== FRAS1-related extracellular matrix protein 2 (Frem2), Mus musculus ==

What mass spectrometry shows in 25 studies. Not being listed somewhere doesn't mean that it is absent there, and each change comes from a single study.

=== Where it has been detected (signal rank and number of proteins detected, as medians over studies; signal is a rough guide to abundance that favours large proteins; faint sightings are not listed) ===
• head | no. 1200 of 5800 (1 study)
• large intestine | no. 1400 of 7300 (1 study)
• somites | no. 1700 of 7500 (1 study)
• subcutaneous white adipose tissue | no. 1600 of 6100 (1 study)
• back skin dermis | no. 900 of 1900 (1 study)
• anterior presomitic mesoderm | no. 1800 of 7500 (1 study)
• stomach | no. 1900 of 7700 (2 studies, 1400 to 2300)
• posterior presomitic mesoderm | no. 1900 of 7400 (1 study)
• cortical GFP-negative cells | no. 1400 of 3900 (2 studies, 560 to 2300)
• embryo head | no. 1900 of 7400 (1 study)
• ear dermis | no. 1100 of 2000 (1 study)
• embryo | no. 1900 of 5700 (1 study)
• gonadal adipose tissue | no. 2100 of 6400 (1 study)
• lung | no. 2400 of 7000 (5 studies, 1200 to 5300)
• kidney glomerulus | no. 2900 of 8800 (1 study)
• forepaw | no. 2000 of 3500 (1 study)
• γδT17 cells | no. 2700 of 6100 (1 study)
• glomerulus | no. 2400 of 4200 (3 studies, 1200 to 2600)
• cardiac outflow tract | no. 2900 of 6200 (1 study)
• liver | no. 3800 of 7000 (2 studies, 2600 to 4900)
• bone marrow | no. 3900 of 6200 (1 study)
• glomeruli | no. 5200 of 9700 (1 study)

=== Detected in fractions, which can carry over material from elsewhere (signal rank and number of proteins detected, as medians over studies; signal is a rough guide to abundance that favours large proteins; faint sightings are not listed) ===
• pancreas, soluble fraction | no. 260 of 4000 (1 study)
• lung, extracellular vesicles | no. 390 of 2600 (1 study)

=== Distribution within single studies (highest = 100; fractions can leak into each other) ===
• skeletal muscle 100, lung 44, heart 40, stomach 38, down to bone marrow 11
• fractions of neural stem cells: cytosol 100, whole 70, nucleus 21

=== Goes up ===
• mouse embryonic stem cell-derived gastruloids | 72 h vs 0 h | quantified only in 72 h (n=3)
• mouse embryonic stem cell-derived gastruloids | 96 h vs 0 h | quantified only in 96 h (n=3)
• mouse embryonic stem cell-derived gastruloids | 120 h vs 0 h | quantified only in 120 h (n=3)

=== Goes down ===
• kidney of C57BL/6J mice | 4 weeks vs 1 week of age | 7.2× (n=10)
• whole lung of C57BL/6 mice | old (24 months) vs young (3 months) | quantified only in young (n=4)

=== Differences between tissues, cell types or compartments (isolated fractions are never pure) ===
• Mus musculus | brain capillary fraction vs whole brain lysate | 7.1× higher (n=4)
• Mus musculus | GFP-positive interneurons vs GFP-negative cells, both from sham mice | 5.2× lower (n=6)
• Mus musculus | GFP-positive interneurons vs GFP-negative cells, both sham | 1.8× higher (n=6)
• Mus musculus nuclear extract | lung vs liver, ZT10 | quantified only in Lung ZT10 (n=3)
• mouse neural stem cells | nucleus vs whole cell input | 3.4× lower (n=4)
• mouse neural stem cells | nucleus vs cytosol | 5× lower (n=4)